Dimethylxanthine

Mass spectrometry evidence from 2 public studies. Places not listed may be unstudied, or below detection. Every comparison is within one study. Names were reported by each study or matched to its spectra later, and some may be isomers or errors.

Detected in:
- blood serum (Homo sapiens)  1 study
- A549 cells (Homo sapiens)  1 study

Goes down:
- doxycycline (endogenous NRF2 knockdown, full-length NRF2 rescue) vs no doxycycline, in human A549 lung cancer cells with doxycycline-inducible NRF2 shRNA and shRNA-resistant full-length NRF2: 2.9× (n=4)
- A-485 vs DMSO, both with doxycycline, in human A549 lung cancer cells with doxycycline-inducible NRF2 shRNA and luciferase control: 1.6× (n=4)